## H16_B1984 (SDR family oxidoreductase) in Cupriavidus necator

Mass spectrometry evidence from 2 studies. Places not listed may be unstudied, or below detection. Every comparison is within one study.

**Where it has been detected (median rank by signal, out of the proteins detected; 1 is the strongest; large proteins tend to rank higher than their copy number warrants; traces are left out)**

- cultured cells; #1300 of 4100 (1 study)

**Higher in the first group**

- 5% CO2 vs 0.05% CO2 — Cupriavidus necator H16 strain 2071 autotrophic cultures — quantified only in 2071 5% CO2 (n=3)

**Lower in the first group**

- dilution rate 0.25 per h vs 0.05 per h, both fructose-limited — Cupriavidus necator H16 cells from substrate-limited chemostats — 10x (n=4)
- dilution rate 0.25 per h vs 0.05 per h, both formate-limited — Cupriavidus necator H16 cells from substrate-limited chemostats — 3.5x (n=4)